Caenorhabditis elegans sec-24.1 – Yeast SEC homolog [Q19371]

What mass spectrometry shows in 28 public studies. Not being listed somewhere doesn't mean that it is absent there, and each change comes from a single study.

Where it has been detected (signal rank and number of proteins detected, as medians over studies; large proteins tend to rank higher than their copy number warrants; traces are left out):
- young adult  #390 of 4900 (3 studies, 350 to 790)
- larva  #460 of 3300 (1 study)
- whole worm  #320 of 1400 (1 study)
- whole animal  #650 of 4700 (4 studies, 410 to 760)
- dauer larva  #590 of 3100 (1 study)
- embryo  #480 of 1900 (1 study)
- L4 larva  #500 of 1700 (1 study)
- whole body  #910 of 4900 (6 studies, 220 to 1600)
- whole organism  #1000 of 4100 (6 studies, 600 to 1200)
- intestine  #880 of 2100 (1 study)
- gonad  #1300 of 2500 (1 study)
- adult worm  #1200 of 2100 (1 study)

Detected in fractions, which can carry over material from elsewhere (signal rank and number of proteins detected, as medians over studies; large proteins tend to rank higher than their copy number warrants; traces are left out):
- whole animal, insoluble fraction  #500 of 3900 (1 study)
- whole-animal lysate, insoluble fraction  #430 of 2700 (1 study)
- whole-animal lysate, soluble fraction  #570 of 4000 (1 study)

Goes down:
- added Sip1 vs no added chaperone — soluble fraction of lysate from non-synchronized hsp-17 deletion Caenorhabditis elegans heated at 37 °C — 1.6-fold (n=4)
- day 5 vs day 1 of adulthood, wild type — whole adult C. elegans worms — 1.6-fold (n=4)

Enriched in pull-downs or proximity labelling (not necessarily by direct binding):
- TurboID::NPP-14 pull-down vs TurboID::PIE-1 3'UTR control — TurboID proximity-labelling pull-downs from adult Caenorhabditis elegans — 3.2-fold (n=3)

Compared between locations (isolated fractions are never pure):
- gonad vs intestine, single-worm tissue — Caenorhabditis elegans — 2.4-fold lower (n=6)
- gonad vs intestine, tissue pooled from five worms — Caenorhabditis elegans — 2.1-fold lower (n=4)